# Protein content of unirradiated primary human epidermal keratinocytes 24 hours after mock treatment (rows 1–435 of 1307)

Normal human epidermal keratinocytes (NHEK) are primary skin cells bought commercially and grown in serum-free keratinocyte medium containing epidermal growth factor and pituitary extract. These cells were mock-treated as controls for a UVA irradiation experiment and lysed whole 24 hours later.

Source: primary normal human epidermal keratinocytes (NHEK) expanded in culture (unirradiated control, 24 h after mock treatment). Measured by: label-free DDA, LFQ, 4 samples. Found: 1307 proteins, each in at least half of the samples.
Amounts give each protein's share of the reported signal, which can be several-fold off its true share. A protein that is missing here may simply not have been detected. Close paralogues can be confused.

Gene name,Accession,Amount (%),Detected in
KRT6A,P02538,11,4/4
ANXA2/ANXA2P2,P07355,9.1,4/4
ACTG1,P63261,4.9,4/4
S100A11,P31949,4,4/4
ACTC1/ACTA1/ACTA2/…,P68032,3.4,4/4
GAPDH,P04406,3.1,4/4
CFL1,P23528,1.7,4/4
SFN,P31947,1.5,4/4
EEF1A1/EEF1A1P5,P68104,1.5,4/4
ENO1,P06733,1.2,4/4
KRT14,P02533,1.1,4/4
S100A2,P29034,0.95,4/4
PKM,P14618,0.89,4/4
H2BC3/H2BC21/H2BC11/…,P33778,0.8,4/4
CALM3/CALM2/CALM1,P0DP25,0.75,4/4
TUBB4B,P68371,0.75,4/4
GSTP1,P09211,0.75,4/4
S100A6,P06703,0.73,4/4
PPIA,P62937,0.71,4/4
KRT5,P13647,0.69,4/4
LGALS7,P47929,0.66,4/4
LAMA3,Q16787,0.63,4/4
TUBA1B,P68363,0.62,4/4
TPI1,P60174,0.62,4/4
YWHAZ,P63104,0.58,4/4
TXN,P10599,0.55,4/4
MYH9,P35579,0.53,4/4
S100A10,P60903,0.5,4/4
MYL6,P60660,0.48,4/4
ANXA1,P04083,0.47,4/4
TMSB10,P63313,0.45,4/4
PDIA3,P30101,0.44,4/4
TAGLN2,P37802,0.44,4/4
TMSB4X,P62328,0.41,4/4
RPLP1,P05386,0.4,4/4
HSPB1,P04792,0.39,4/4
HSPA5,P11021,0.38,4/4
ALDOA,P04075,0.37,4/4
VIM,P08670,0.37,4/4
TUBB,P07437,0.37,4/4
CALR,P27797,0.36,4/4
PFN1,P07737,0.35,4/4
KRT17,Q04695,0.33,4/4
LAMB3,Q13751,0.33,4/4
HSPA8,P11142,0.33,4/4
YWHAE,P62258,0.32,4/4
PGAM1,P18669,0.32,4/4
SH3BGRL3,Q9H299,0.31,4/4
SERPINB5,P36952,0.31,4/4
ACTN4,O43707,0.31,4/4
CTSC,P53634,0.3,4/4
TUBB8,Q3ZCM7,0.29,4/4
SET/SETSIP,Q01105,0.27,4/4
H2AC18/H2AC11/H2AC14/…,Q6FI13,0.26,4/4
PGK1,P00558,0.26,4/4
LDHA,P00338,0.25,4/4
TKT,P29401,0.25,4/4
HSP90B1,P14625,0.25,4/4
ATP5F1B,P06576,0.24,4/4
LAMC2,Q13753,0.24,4/4
FLNB,O75369,0.23,4/4
HSPD1,P10809,0.23,4/4
MYL12A/MYL12B/MYL9,P19105,0.22,4/4
H3C1/H3-4/H3-5,P68431,0.22,4/4
PLEC,Q15149,0.21,4/4
FKBP1A,P62942,0.21,4/4
LGALS1,P09382,0.2,4/4
VCP,P55072,0.2,4/4
AHNAK,Q09666,0.2,4/4
PSAP,P07602,0.2,4/4
KRT1,P04264,0.19,4/4
MDH2,P40926,0.19,4/4
FSCN1,Q16658,0.18,4/4
NPM1,P06748,0.18,4/4
HSP90AA1,P07900,0.17,4/4
FASN,P49327,0.17,4/4
P4HB,P07237,0.17,4/4
YWHAQ,P27348,0.17,4/4
HNRNPK,P61978,0.17,4/4
TPD52L2,O43399,0.16,4/4
TPM4,P67936,0.16,4/4
YWHAB,P31946,0.16,4/4
PRDX5,P30044,0.16,4/4
EEF2,P13639,0.16,4/4
CAP1,Q01518,0.15,4/4
EIF5A/EIF5AL1,P63241,0.15,4/4
PEBP1,P30086,0.14,4/4
MSN,P26038,0.14,4/4
ATP5F1A,P25705,0.14,4/4
GSN,P06396,0.14,4/4
TUBA4A,P68366,0.14,4/4
MVP,Q14764,0.14,4/4
KRT16,P08779,0.14,4/4
NCL,P19338,0.14,4/4
TUBB6,Q9BUF5,0.14,4/4
ITGB4,P16144,0.14,4/4
SERPINB2,P05120,0.13,4/4
EZR,P15311,0.13,4/4
CTSB,P07858,0.13,4/4
CLIC1,O00299,0.13,4/4
ANXA5,P08758,0.13,4/4
HNRNPA2B1,P22626,0.13,4/4
CKMT1A,P12532,0.13,4/4
DSTN,P60981,0.13,4/4
YWHAG,P61981,0.13,4/4
LMNA,P02545,0.13,4/4
S100A16,Q96FQ6,0.13,4/4
ANXA3,P12429,0.13,4/4
CALU,O43852,0.12,4/4
PDIA6,Q15084,0.12,4/4
HNRNPU,Q00839,0.12,4/4
CTSD,P07339,0.12,4/4
HSPE1,P61604,0.12,4/4
PDLIM1,O00151,0.12,4/4
LDHB,P07195,0.12,4/4
GPI,P06744,0.12,4/4
RPLP2,P05387,0.12,4/4
VDAC1,P21796,0.12,4/4
HNRNPA1/HNRNPA1L2,P09651,0.12,4/4
KRT15,P19012,0.12,4/4
RPL3,P39023,0.11,4/4
RPS7,P62081,0.11,4/4
THBS1,P07996,0.11,4/4
RTN4,Q9NQC3,0.11,4/4
RPS17,P08708,0.11,4/4
RPL22,P35268,0.11,4/4
PRDX1,Q06830,0.11,4/4
PYGB,P11216,0.1,4/4
EEF1D,P29692,0.1,4/4
ACTN1,P12814,0.1,4/4
RPS10,P46783,0.1,4/4
CLTC,Q00610,0.1,4/4
SOD1,P00441,0.1,4/4
RPS24,P62847,0.1,4/4
ALDH1A3,P47895,0.1,4/4
RPS27A/UBC/UBB/…,P62979,0.098,4/4
ARHGDIA,P52565,0.098,4/4
PSMA2,P25787,0.092,4/4
CCT2,P78371,0.092,4/4
RHOC,P08134,0.091,4/4
KRT19,P08727,0.09,4/4
MIF,P14174,0.089,4/4
KRT10,P13645,0.088,4/4
VCL,P18206,0.088,4/4
CD9,P21926,0.088,3/4
EIF4A1,P60842,0.088,4/4
DSP,P15924,0.087,4/4
PSMB6,P28072,0.087,4/4
H4C1,P62805,0.087,4/4
RAN,P62826,0.087,4/4
HSP90AB1,P08238,0.086,4/4
IDH1,O75874,0.086,4/4
GDI2,P50395,0.085,4/4
LIMA1,Q9UHB6,0.085,4/4
CNN2,Q99439,0.084,4/4
SERBP1,Q8NC51,0.083,4/4
PLS3,P13797,0.082,4/4
NME1,P15531,0.082,4/4
SLC3A2,P08195,0.082,4/4
HSPA1A/HSPA1B,P0DMV8,0.082,4/4
EIF1,P41567,0.081,3/4
RPSA,P08865,0.081,4/4
ITGB1,P05556,0.081,4/4
CAPN2,P17655,0.081,4/4
EEF1G,P26641,0.081,4/4
PCBP1,Q15365,0.08,4/4
EIF4H,Q15056,0.079,4/4
KRT8,P05787,0.079,4/4
RPL8,P62917,0.079,4/4
HSP90AB2P,Q58FF8,0.077,4/4
FLNA,P21333,0.077,4/4
RPS12,P25398,0.077,4/4
UBA1,P22314,0.077,4/4
HADHB,P55084,0.076,4/4
CCT7,Q99832,0.076,4/4
RNH1,P13489,0.075,4/4
PRDX6,P30041,0.074,4/4
UGP2,Q16851,0.074,4/4
TUBA1A/TUBA3D/TUBA3C/…,Q71U36,0.074,4/4
B2M,P61769,0.073,2/4
ANXA8,P13928,0.071,4/4
PTBP1,P26599,0.071,4/4
ITGA6,P23229,0.071,4/4
CCT6A,P40227,0.07,4/4
WDR1,O75083,0.07,4/4
ADIRF,Q15847,0.068,3/4
TPT1,P13693,0.067,4/4
SERPINH1,P50454,0.066,4/4
PLIN3,O60664,0.066,4/4
TUFM,P49411,0.066,4/4
RPS5,P46782,0.066,4/4
GLO1,Q04760,0.066,4/4
PCBP2,Q15366,0.065,4/4
NDRG1,Q92597,0.065,4/4
TUBA1C,Q9BQE3,0.065,4/4
AK2,P54819,0.065,4/4
ETFA,P13804,0.064,4/4
ACLY,P53396,0.064,4/4
PSMA5,P28066,0.063,4/4
CUTA,O60888,0.063,4/4
RPL38,P63173,0.062,4/4
F3,P13726,0.062,4/4
RPS15,P62841,0.062,4/4
TXNDC17,Q9BRA2,0.062,4/4
NME2,P22392,0.061,4/4
VDAC2,P45880,0.061,4/4
S100A14,Q9HCY8,0.061,4/4
PPIB,P23284,0.061,4/4
CAPNS1,P04632,0.061,4/4
CD44,P16070,0.061,4/4
RPS6,P62753,0.06,4/4
EIF6,P56537,0.06,4/4
HNRNPC,P07910,0.059,4/4
ACAT2,Q9BWD1,0.059,4/4
CAVIN1,Q6NZI2,0.058,4/4
RACK1,P63244,0.058,4/4
OAT,P04181,0.058,4/4
IL1RN,P18510,0.057,4/4
ALDOC,P09972,0.056,4/4
CCT5,P48643,0.056,4/4
GSTO1,P78417,0.055,4/4
KRT18,P05783,0.053,4/4
HNRNPH1,P31943,0.053,4/4
NACA,E9PAV3,0.052,4/4
NAP1L1,P55209,0.052,4/4
HADHA,P40939,0.052,4/4
SKP1,P63208,0.052,3/4
NEDD8,Q15843,0.052,4/4
S100A9,P06702,0.052,4/4
CAPZA1,P52907,0.051,4/4
RPL17,P18621,0.051,4/4
TCP1,P17987,0.051,4/4
ACTR3,P61158,0.051,4/4
ACTR1A,P61163,0.051,4/4
PABPC1,P11940,0.051,4/4
RPS28,P62857,0.05,4/4
PAFAH1B2,P68402,0.05,4/4
MYO1B,O43795,0.05,4/4
HNRNPA3,P51991,0.05,4/4
RPL27,P61353,0.05,4/4
RPL27A,P46776,0.05,4/4
GANAB,Q14697,0.05,4/4
PHB1,P35232,0.05,4/4
HMGA1,P17096,0.049,4/4
PPA1,Q15181,0.049,4/4
CCT3,P49368,0.049,4/4
IQGAP1,P46940,0.049,4/4
CCT4,P50991,0.049,4/4
RPL4,P36578,0.049,4/4
CANX,P27824,0.049,4/4
ALYREF,Q86V81,0.049,4/4
HINT1,P49773,0.048,4/4
BANF1,O75531,0.048,4/4
TUBB3,Q13509,0.048,4/4
RPL15,P61313,0.048,4/4
MYL3/MYL1,P08590,0.048,2/4
JPT1,Q9UK76,0.048,4/4
SFPQ,P23246,0.048,4/4
GM2A,P17900,0.048,4/4
GOT2,P00505,0.047,4/4
COPE,O14579,0.047,4/4
PRKCSH,P14314,0.047,4/4
COTL1,Q14019,0.047,4/4
SEPTIN7,Q16181,0.046,4/4
MAP4,P27816,0.046,4/4
HNRNPF,P52597,0.046,4/4
TGM2,P21980,0.046,4/4
KRT9,P35527,0.046,4/4
TPM3,P06753,0.045,4/4
HYOU1,Q9Y4L1,0.045,4/4
RPS8,P62241,0.045,4/4
SND1,Q7KZF4,0.045,4/4
PPP2R1A,P30153,0.045,4/4
ZYX,Q15942,0.045,4/4
CAPZA2,P47755,0.045,4/4
ARF1/ARF3,P84077,0.045,4/4
KHDRBS1,Q07666,0.044,4/4
SERPINB1,P30740,0.044,4/4
KRT7,P08729,0.044,4/4
HNRNPD,Q14103,0.044,4/4
RAB1B/RAB1C,Q9H0U4,0.044,4/4
CORO1C,Q9ULV4,0.044,4/4
PRDX2,P32119,0.044,4/4
CSE1L,P55060,0.044,4/4
ETHE1,O95571,0.043,4/4
RPS21,P63220,0.043,4/4
PARK7,Q99497,0.043,4/4
NUTF2,P61970,0.043,4/4
ACTR2,P61160,0.043,4/4
PSME2,Q9UL46,0.043,4/4
BTF3,P20290,0.042,4/4
RPL10,P27635,0.042,4/4
RPS11,P62280,0.042,4/4
GLUD1/GLUD2,P00367,0.042,4/4
FDPS,P14324,0.042,4/4
KRT2,P35908,0.042,4/4
PYGL,P06737,0.041,4/4
FH,P07954,0.041,4/4
ANXA4,P09525,0.041,4/4
RPL18,Q07020,0.041,4/4
RPL7A,P62424,0.041,4/4
RPL30,P62888,0.041,4/4
CAV1,Q03135,0.041,4/4
YBX1,P67809,0.041,4/4
HSPA9,P38646,0.041,4/4
PSME1,Q06323,0.041,4/4
RPL21,P46778,0.041,4/4
ACOT7,O00154,0.04,4/4
PSMA1,P25786,0.04,4/4
RPL7,P18124,0.04,4/4
RPN2,P04844,0.04,4/4
RPL14,P50914,0.04,4/4
CS,O75390,0.04,4/4
SUB1,P53999,0.04,4/4
RPL23A,P62750,0.039,4/4
AHCY,P23526,0.039,4/4
RPL9,P32969,0.039,4/4
PCMT1,P22061,0.039,4/4
CDC42,P60953,0.039,4/4
ATP5F1C,P36542,0.039,4/4
RPL6,Q02878,0.039,4/4
SSBP1,Q04837,0.039,4/4
PDIA4,P13667,0.039,4/4
CAPN1,P07384,0.039,4/4
LYPLA1,O75608,0.039,4/4
SQOR,Q9Y6N5,0.039,4/4
PSMB4,P28070,0.039,4/4
KPNB1,Q14974,0.039,4/4
SEPTIN2,Q15019,0.039,4/4
MX1,P20591,0.038,4/4
JUP,P14923,0.038,4/4
NAMPT,P43490,0.038,4/4
EEF1B2,P24534,0.038,4/4
EIF3C/EIF3CL,Q99613,0.038,4/4
CTTN,Q14247,0.038,4/4
RPL11,P62913,0.038,4/4
C1QBP,Q07021,0.038,4/4
DYNC1H1,Q14204,0.038,4/4
DPYSL2,Q16555,0.038,4/4
MATR3,P43243,0.038,4/4
ANXA6,P08133,0.038,4/4
AHNAK2,Q8IVF2,0.038,4/4
PSMB7,Q99436,0.037,4/4
RPLP0/RPLP0P6,P05388,0.037,4/4
OLA1,Q9NTK5,0.037,4/4
RPS19,P39019,0.037,4/4
GNB2,P62879,0.037,4/4
DLD,P09622,0.037,4/4
RPL12,P30050,0.037,4/4
RPS3A,P61247,0.037,4/4
ERP29,P30040,0.037,4/4
INS/INS-IGF2,P01308,0.037,3/4
FHL1,Q13642,0.037,4/4
IRF6,O14896,0.036,4/4
PNP,P00491,0.036,4/4
KRT6B,P04259,0.036,4/4
FN1,P02751,0.036,4/4
CLIC4,Q9Y696,0.036,4/4
GLRX3,O76003,0.036,4/4
U2AF2,P26368,0.036,4/4
NPC2,P61916,0.036,4/4
NT5E,P21589,0.035,4/4
LDLR,P01130,0.035,4/4
RPS4X,P62701,0.035,4/4
HTRA1,Q92743,0.035,4/4
TLN1,Q9Y490,0.035,4/4
CAPZB,P47756,0.035,4/4
RPL24,P83731,0.035,4/4
RPS26/RPS26P11,P62854,0.034,4/4
PXN,P49023,0.034,4/4
ARPC2,O15144,0.034,4/4
OTUB1,Q96FW1,0.034,4/4
PSMA7,O14818,0.034,4/4
PEA15,Q15121,0.033,4/4
HNRNPL,P14866,0.033,4/4
SPTAN1,Q13813,0.033,4/4
CAPG,P40121,0.033,4/4
ILF2,Q12905,0.033,4/4
ERP44,Q9BS26,0.033,4/4
EIF3F,O00303,0.033,4/4
ATP1A1/ATP1A3,P05023,0.033,3/4
SLC25A6,P12236,0.033,4/4
PSMD12,O00232,0.033,4/4
EIF4B,P23588,0.033,4/4
HEXB,P07686,0.032,4/4
NIBAN2,Q96TA1,0.032,4/4
ARPC5L,Q9BPX5,0.031,4/4
PRDX4,Q13162,0.031,4/4
ATIC,P31939,0.031,4/4
CARHSP1,Q9Y2V2,0.031,4/4
HDGF,P51858,0.031,4/4
STIP1,P31948,0.031,4/4
EIF2AK2,P19525,0.031,4/4
SRSF3,P84103,0.031,4/4
DYNLRB1,Q9NP97,0.031,4/4
LYPLA2,O95372,0.031,4/4
MTPN,P58546,0.031,4/4
HSPH1,Q92598,0.031,4/4
PA2G4,Q9UQ80,0.031,4/4
SYNCRIP,O60506,0.031,4/4
SSB,P05455,0.031,4/4
CAST,P20810,0.03,4/4
CCT8,P50990,0.03,4/4
CYB5R3,P00387,0.03,4/4
RAD23B,P54727,0.03,4/4
ARPC1B,O15143,0.03,4/4
UBE2L3,P68036,0.03,4/4
HMGB1,P09429,0.03,4/4
CRYZ,Q08257,0.03,4/4
ATP5PO,P48047,0.029,4/4
MTAP,Q13126,0.029,4/4
ITGA2,P17301,0.029,4/4
VAT1,Q99536,0.029,4/4
ARPC3,O15145,0.029,4/4
PRDX3,P30048,0.029,4/4
RAB1A,P62820,0.029,4/4
XRCC5,P13010,0.029,4/4
DDX39B/DDX39A,Q13838,0.029,4/4
RAB7A,P51149,0.029,4/4
UAP1,Q16222,0.029,4/4
CNN3,Q15417,0.029,4/4
MACROH2A1,O75367,0.029,4/4
PSMC5,P62195,0.028,4/4
COPZ1,P61923,0.028,4/4
GNAI2,P04899,0.028,4/4
CKAP4,Q07065,0.028,4/4
RPN1,P04843,0.028,4/4
NUCB1,Q02818,0.028,4/4
RPL13,P26373,0.028,4/4
HNRNPM,P52272,0.028,4/4
PTGES3,Q15185,0.028,4/4
CASP14,P31944,0.028,4/4
SMS,P52788,0.028,4/4
EHD1,Q9H4M9,0.028,4/4
SEPTIN9,Q9UHD8,0.028,4/4

Keratin 6A and annexin A2 head the list, followed by actin and S100-A11. Galectin-7 and the laminin-332 subunits LAMA3 and LAMB3 are well represented, in keeping with basal keratinocytes, which make and deposit this basement-membrane laminin.